# KIFAP3 – Uncharacterized protein in Gallus gallus [A0A1L1RRQ3]

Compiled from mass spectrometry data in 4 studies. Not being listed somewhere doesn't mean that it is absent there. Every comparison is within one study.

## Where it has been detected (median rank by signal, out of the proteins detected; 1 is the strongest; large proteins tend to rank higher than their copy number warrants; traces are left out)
  brain; rank 1900 of 6300 (1 study)
  chondrogenic micromass culture; rank 3200 of 5900 (1 study)
  DT40 cells; rank 3600 of 6100 (1 study)
  midbrain; rank 3500 of 5800 (1 study)

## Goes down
  day 15 vs day 1 of chondrogenic culture — chondrogenic micromass cultures from chicken embryonic limb bud chondroprogenitor cells — 1.5x (n=3)